**Ttc39b (Tetratricopeptide repeat protein 39B) in Mus musculus [Q8BYY4]**

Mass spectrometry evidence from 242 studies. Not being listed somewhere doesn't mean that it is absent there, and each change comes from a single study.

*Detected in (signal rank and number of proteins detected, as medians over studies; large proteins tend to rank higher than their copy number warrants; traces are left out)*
- peritoneal exudate cells: #410 of 4700 (1 study)
- peritoneal mast cells: #460 of 4700 (1 study)
- Hepa 1-6 cells: #600 of 7800 (1 study)
- NSC-34 cells: #1300 of 6300 (1 study)
- cortical astrocytes: #1400 of 6500 (1 study)
- spinal cord macrophages: #1600 of 8400 (1 study)
- pluripotent stem cells: #1600 of 7000 (1 study)
- lymph node T cells: #1600 of 7000 (1 study)
- peritoneal macrophages: #1600 of 6800 (1 study)
- pericytes: #1400 of 5000 (1 study)
- subcutaneous adipose tissue: #2000 of 8700 (1 study)
- visceral adipose tissue: #2300 of 8700 (1 study)
- gastruloids: #1900 of 5000 (1 study)
- lung adenocarcinoma cells: #2000 of 5500 (1 study)
- gastric epithelial cells: #1800 of 4400 (1 study)
- B16 cells: #2100 of 5600 (1 study)
- pancreatic islets: #2400 of 7200 (4 studies, 1400 to 3300)
- natural killer cells: #1900 of 4600 (2 studies, 1300 to 2600)
- lung tumor: #2100 of 5500 (1 study)
- colon: #2600 of 8200 (4 studies, 1500 to 3900)
- B16-F10 cells: #2600 of 7400 (1 study)
- NCU10K cells: #1800 of 3600 (1 study)
- NIH-3T3 cells: #2500 of 6800 (3 studies, 1400 to 3600)
- aortic root: #1500 of 2400 (1 study)
- tenocytes: #2400 of 6200 (1 study)
- paw skin: #2600 of 6900 (2 studies)
- C2C12 cells: #2400 of 6100 (2 studies, 2100 to 2700)
- MutuDC cells: #2600 of 6400 (1 study)
- mammary tumor cells: #1700 of 2700 (1 study)
- T-cell blasts: #2100 of 4100 (1 study)
- T cells: #2500 of 5700 (2 studies, 2000 to 3000)
- mast cells: #2700 of 6600 (1 study)
- prefrontal cortex: #2700 of 6200 (1 study)
- lung fibroblasts: #2900 of 7100 (1 study)
- Pfa1 cells: #2200 of 4100 (1 study)
- CD8+ T cells: #2900 of 6800 (9 studies, middle half 2500 to 3200)
- activated CD4+ T cells: #2400 of 4600 (2 studies, 2200 to 2600)
- colon epithelial cells: #2700 of 5800 (4 studies, 1000 to 3200)
- cytotoxic T cells: #2800 of 6600 (5 studies, 2500 to 3300)
- Th2 cells: #3000 of 7200 (2 studies, 2000 to 4000)
- embryonic fibroblasts: #2900 of 6700 (15 studies, middle half 2700 to 3600)
- cortex: #3000 of 6700 (1 study)
- LLC cells: #2700 of 5500 (1 study)
- thalamus: #3500 of 8800 (1 study)
- CD4+ T cells: #3200 of 7100 (7 studies, 2600 to 4900)
- muscle stem cells: #3200 of 6900 (1 study)
- thoracic aorta: #3500 of 7900 (1 study)
- embryonic stem cells: #2800 of 5200 (19 studies, middle half 2400 to 3000)
- retina: #3300 of 7300 (1 study)
- fibroblasts: #3500 of 7900 (1 study)
- bEnd.3 cells: #2900 of 5300 (2 studies, 2100 to 3600)
- spleen: #3600 of 8300 (3 studies, 3500 to 4600)
- nucleus pulposus: #2600 of 4300 (1 study)
- MH22a cells: #3200 of 6300 (1 study)
- γδT17 cells: #3200 of 6100 (1 study)
- lung: #3600 of 7900 (7 studies, 3400 to 5000)
- activated splenocytes: #2900 of 5000 (1 study)
- alveolar macrophages: #2600 of 4000 (1 study)
- Th17 cells: #3200 of 6000 (1 study)
- cultured microglia: #3500 of 7000 (1 study)
- iKras PDAC cells: #3000 of 5100 (1 study)
- Neuro-2a cells: #3600 of 7200 (2 studies, 3000 to 4100)
- N9 microglia: #3400 of 6300 (1 study)
- round spermatids: #3600 of 7000 (1 study)
- ML-1 cells: #3600 of 7000 (1 study)
- distal colon: #3300 of 6000 (1 study)
- blastocyst: #2700 of 4000 (2 studies, 1300 to 4100)
- proximal colon: #3300 of 5900 (1 study)
- left ventricle: #3000 of 5000 (2 studies, 2800 to 3300)
- C2C12 myotubes: #3200 of 5400 (2 studies, 2400 to 4000)
- B cells: #3600 of 7000 (2 studies, 3000 to 4200)
- intestine: #3900 of 8000 (1 study)
- pancreas: #3800 of 7400 (2 studies, 3200 to 4300)
- BV-2 cells: #3700 of 7100 (2 studies, 2400 to 5000)
- liver: #3400 of 6000 (32 studies, middle half 2900 to 3900)
- cerebellum: #3700 of 7000 (2 studies, 3600 to 3800)
- striatum: #3900 of 7800 (3 studies, 3600 to 4500)
- activated B cells: #3900 of 7800 (2 studies, 3500 to 4400)
- brain: #3800 of 6700 (19 studies, middle half 3300 to 4100)
- cerebral cortex: #3900 of 7000 (5 studies, 3200 to 4400)
- kidney: #4300 of 8200 (3 studies, 3400 to 4600)
- heart: #3800 of 6200 (2 studies, 3700 to 3900)
- nucleus accumbens: #3600 of 5400 (1 study)
- cardiomyocytes: #3600 of 5500 (1 study)
- colon epithelium (Mus musculus with Citrobacter rodentium): #3900 of 6300 (1 study)
- podocytes: #4200 of 7400 (1 study)
- E0771 cells: #3800 of 6000 (1 study)
- intestinal epithelial cells: #4200 of 7300 (1 study)
- hypothalamus: #4000 of 6700 (4 studies, 3900 to 4200)
- hippocampus: #4100 of 7000 (6 studies, 3200 to 4500)
- cortical neurons: #4600 of 8600 (1 study)
- spinal cord stem cell cultures: #4400 of 7700 (1 study)
- hippocampal neurons: #4300 of 7300 (2 studies, 3300 to 5200)
- testis: #4900 of 9500 (2 studies, 4200 to 5500)
- spermatocytes: #4200 of 7000 (1 study)
- dorsal root ganglion: #4800 of 8800 (2 studies, 4200 to 5300)
- cancer-associated fibroblasts: #3800 of 5500 (1 study)
- forebrain: #4500 of 7600 (1 study)
- gonadal white adipocytes: #4500 of 7600 (1 study)
- small intestine: #4300 of 6900 (1 study)
- ileum: #4100 of 6100 (1 study)
- stomach: #4600 of 7700 (3 studies, 3900 to 4700)
- pancreatic cancer cells: #4500 of 7100 (1 study)
- hepatocytes: #5000 of 7700 (2 studies, 4700 to 5200)
- glomeruli: #6300 of 9700 (1 study)

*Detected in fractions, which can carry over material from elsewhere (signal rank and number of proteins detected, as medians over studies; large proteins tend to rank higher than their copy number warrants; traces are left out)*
- brain and spinal cord, myelin: #700 of 4400 (1 study)

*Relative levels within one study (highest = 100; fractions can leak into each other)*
- cultured microglia 100, BV-2 cells 29, microglia 15
- brain 100, liver 91, kidney 45
- paw skin 100, dorsal spinal cord 64, dorsal root ganglion 45, sciatic nerve 34

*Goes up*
- primary B cells from mouse lymph nodes, activated in culture | LPS + IL-4 stimulation vs naive | 3× (n=3)
- primary B cells from mouse lymph nodes | activated vs naive | 21× (n=3)
- CD19+ B cells sorted from lymph nodes of adult C57BL/6 mice | LPS and IL-4 (24 h) vs naive | 1.7× (n=3)
- splenic CD23+ B cells from mice, purified and stimulated in vitro | TLR9 ligand added vs none, in wild-type B cells stimulated with anti-IgM and anti-CD40 | 1.4× (n=4)
- B cells purified from lymph nodes of adult C57BL/6 mice | anti-CD40 (40 h) vs naive | 7.6× (n=3)
- B cells purified from lymph nodes of adult C57BL/6 mice | anti-CD40 + IL-4 (40 h) vs naive | 2.4× (n=3)
- B cells purified from lymph nodes of adult C57BL/6 mice | anti-IgM + anti-CD40 (40 h) vs naive | 2.4× (n=3)
- B cells purified from lymph nodes of adult C57BL/6 mice | anti-IgM + anti-CD40 + IL-4 (40 h) vs naive | 3× (n=3)
- B cells purified from lymph nodes of adult C57BL/6 mice | anti-IgM + IL-4 (40 h) vs naive | 2.3× (n=3)
- membrane fraction of bone marrow cells from INR leukemic mice co-cultured with bone marrow endothelial cells | Compound 27 Elovl1 inhibitor (7 days) vs vehicle | 1.8× (n=3)
- brain of C57BL/6J mice | 4 weeks vs 1 week of age | 1.5× (n=9)
- CD8+ T cells from wild-type mice | CD3/CD28 stimulation for 48 h vs not stimulated, Foxk1 knockout | 3.7× (n=4)
- in vitro activated cytotoxic T lymphocytes from mouse, maintained in IL-2 | Usp30 knockout vs wild type, IL-2 maintained | 1.6× (n=4)
- in vitro activated cytotoxic T lymphocytes from mouse, maintained in IL-2 | Usp30 knockout vs wild type, both restimulated with anti-CD3 for 4.5 h plus cycloheximide | 1.5× (n=4)
- 46C mouse embryonic stem cells | 2i + LIF medium vs serum + LIF medium | 1.7× (n=2)
- immortalized adult-derived mouse microglial (IMG) cells | LPS (24 h) vs untreated, in wild type cells | 2.2× (n=3)
- mouse macrophages in culture | Neisseria OMVs (50 µg/mL, 24 h) vs PBS | 1.6× (n=3)
- mouse MBEC4 brain microvascular endothelial cells | low arginine vs normal arginine medium, both with GCN2iB | 1.6× (n=3)
- CD11b-positive microglia isolated from cerebrum of mice | APP NL-G-F knock-in vs wild type, 12 months old | 1.7× (n=3)
- MutuDC dendritic cell line from mouse | CpG vs mock | 1.9× (n=3)
- naive CD4+ T cells purified from spleens of mice | 24 h activation with anti-CD3/CD28 vs resting, young mice | quantified only in young activated (n=3)
- mouse NIH/3T3 fibroblasts | cycloheximide vs control | 1.8× (n=4)
- oocytes isolated from mouse ovaries | postnatal day 15 vs day 10 | 2.4× (n=6)
- back skin of adult mice | imiquimod with vehicle gel vs vehicle gel only | 1.6× (n=6)

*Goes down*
- EpCAM+ colonic epithelial cells sorted from distal colon of C57BL/6 mice | wild-type C. rodentium-attached cells (6 dpi) vs uninfected | 2.2× (n=3)
- EpCAM+ colonic epithelial cells sorted from distal colon of C57BL/6 mice | CRM12 C. rodentium-attached cells (6 dpi) vs uninfected | 2.1× (n=3)
- mouse embryonic fibroblasts and early iPSC colonies during reprogramming with Yamanaka factors | CYLD-deficient vs wild-type, day 4 of reprogramming | 1.7× (n=3)
- mouse embryonic stem cells (E14TG2a) differentiated towards epiblast-like cells | 48 h of epiblast-like cell induction vs untreated | 1.5× (n=4)
- mouse embryonic stem cells (E14TG2a) differentiated towards epiblast-like cells | 72 h of epiblast-like cell induction vs untreated | 2.4× (n=4)
- mouse E14Tg2a embryonic stem cells | CHIR99021 only (PD0325901 withdrawn) for 1 day vs 2iL | 2.5× (n=3)
- mouse E14Tg2a embryonic stem cells | CHIR99021 only (PD0325901 withdrawn) for 3 days vs 2iL | 2.7× (n=3)
- epiblast-like cells differentiated for 48 h from mouse J1 embryonic stem cells vs naive mouse J1 embryonic stem cells cultured in 2i/LIF | epiblast-like cells (48 h differentiation) vs naive embryonic stem cells, both wild type | 6.3× (n=3)
- mouse embryonic stem cell-derived gastruloids | 72 h vs 0 h | 1.7× (n=3)
- mouse embryonic stem cell-derived gastruloids | 96 h vs 0 h | 2.1× (n=3)
- mouse embryonic stem cell-derived gastruloids | 120 h vs 0 h | 1.5× (n=3)
- mouse embryonic stem cell-derived gastruloids | 48 h vs 0 h | 2.4× (n=3)
- mouse Hepa1-6 hepatoma cells | 6-AN/Cys@ZIF-8 (24 h) vs untreated | 1.8× (n=4)
- immortalized adult-derived mouse microglial (IMG) cells | Kdm5b knockout pool vs wild type, both with LPS for 24 h | 2× (n=3)
- cultured mouse keratinocytes co-cultured with dermal fibroblasts | Foxn1 overexpression vs GFP control, both in normoxia | 1.6×
- cultured primary mouse mast cells | IL-4 vs untreated | 1.9× (n=4)
- cultured primary mouse mast cells | IgE and IL-4 vs untreated | 1.6× (n=4)
- mouse MH22a hepatoma cells | tirapazamine-resistant subline (kept in 5 µM tirapazamine) vs parental line | 1.5× (n=3)
- testis of six-week-old male C57 mice | NHWD870 (4 mg/kg, 3 weeks) vs untreated | 1.4× (n=3)

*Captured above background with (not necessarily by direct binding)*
- streptavidin pull-downs of biotin-tetrazine clicked proteins from mouse DC2.4 dendritic cells | 10 µM sterculic acid vs vehicle, both after 100 ng/mL LPS for 24 h | quantified only in sterculic acid + LPS (n=3)

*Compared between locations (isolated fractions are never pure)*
- FACS-sorted cells from mouse embryonic stem cell-derived gastruloids | BFP-positive vs reporter-negative cells | quantified only in BFP-positive (n=3)
- Mus musculus | kidney vs brain | 2.3× lower (n=2)
- Mus musculus T-cell blasts | TIS vs parental cell lysate | 2.7× lower (n=3)
- Mus musculus T-cell blasts | exosomes vs parental cell lysate | 27× lower (n=3)
- Mus musculus T-cell blasts | TIS vs parental cell lysate | 25× lower (n=3)

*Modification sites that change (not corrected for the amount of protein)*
- S27 phosphorylation (Q8BYY4): 3T3-L1 adipocytes differentiated in culture from fibroblasts | insulin stimulation vs no insulin, both untreated | 4.6× higher (n=4)
- S27 phosphorylation (Q8BYY4): mouse 3T3-L1 adipocytes differentiated in culture | dexamethasone vs untreated, both insulin-stimulated | 1.6× lower (n=4)
- S27 phosphorylation (Q8BYY4): mouse embryonic stem cells (E14TG2a) differentiated towards epiblast-like cells | 5 min of epiblast-like cell induction vs untreated | 6.1× higher (n=4)
- S27 phosphorylation (Q8BYY4): mouse embryonic stem cells (E14TG2a) differentiated towards epiblast-like cells | 30 min of epiblast-like cell induction vs untreated | 6.7× higher (n=4)
- S27 phosphorylation (Q8BYY4): mouse embryonic stem cells (E14TG2a) differentiated towards epiblast-like cells | 1 h of epiblast-like cell induction vs untreated | 5.1× higher (n=4)